== Plasmodium falciparum PF3D7_0931400, PUB domain-containing protein, putative ==

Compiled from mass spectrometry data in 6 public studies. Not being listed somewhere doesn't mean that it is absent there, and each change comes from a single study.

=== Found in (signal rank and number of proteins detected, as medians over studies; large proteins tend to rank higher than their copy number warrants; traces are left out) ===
  stage V gametocytes [no. 550 of 2300 (1 study)]
  cultured cells [no. 890 of 3800 (2 studies)]
  asexual blood stage (Plasmodium falciparum with Homo sapiens) [no. 1500 of 5900 (1 study)]
  gametocytes [no. 1900 of 4300 (1 study)]
  cultured cells (Plasmodium falciparum with Homo sapiens) [no. 1500 of 2500 (1 study)]

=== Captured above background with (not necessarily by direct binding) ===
  rapalog vs no rapalog in the GFP-ER control line — streptavidin pull-downs from Plasmodium falciparum 3D7 blood-stage parasites expressing GFP-2xFKBP at the ER and FRB-miniTurbo — 2.2× (n=3)